Pseudomonas putida Methyl-accepting chemotaxis protein McpQ (mcpQ) [Q88D09]

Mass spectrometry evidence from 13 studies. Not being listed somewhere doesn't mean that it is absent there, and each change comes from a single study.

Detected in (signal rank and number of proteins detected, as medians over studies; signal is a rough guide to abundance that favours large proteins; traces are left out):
• cultured cells — no. 580 of 2000 (13 studies, middle half 450 to 900)

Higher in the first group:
• Pseudomonas putida KT2440 wild-type cells carrying plasmid pTE518 | 0.5 g/L isoprenol vs glucose | 1.5× (n=2)
• Pseudomonas putida KT2440 wild-type cells carrying plasmid pTE518 | 1 g/L isoprenol vs glucose | 1.7× (n=2)
• Pseudomonas putida KT2440 wild-type cells carrying plasmid pTE518 | 2 g/L isoprenol vs glucose | 1.5× (n=2)
• Pseudomonas putida KT2440 CRISPRi strains engineered for isoprenol production | CRISPRi PP_0368+PP_0528+PP_0812 vs control strain | 1.6× (n=3)
• Pseudomonas putida KT2440 CRISPRi strains engineered for isoprenol production | CRISPRi PP_0368+PP_0751+PP_0812+PP_0815 vs control strain | 1.9× (n=3)
• Pseudomonas putida KT2440 CRISPRi strains engineered for isoprenol production | CRISPRi PP_0368+PP_0812+PP_0813+PP_0815 vs control strain | 1.7× (n=3)
• Pseudomonas putida KT2440 CRISPRi strains engineered for isoprenol production | CRISPRi PP_0368+PP_0812+PP_4189 vs control strain | 1.8× (n=3); this study has 4 more such comparisons

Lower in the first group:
• Pseudomonas putida KT2440 strain HGL0638 cultured in M9 glucose medium | isoprenol vs no isoprenol | 1.9× (n=3)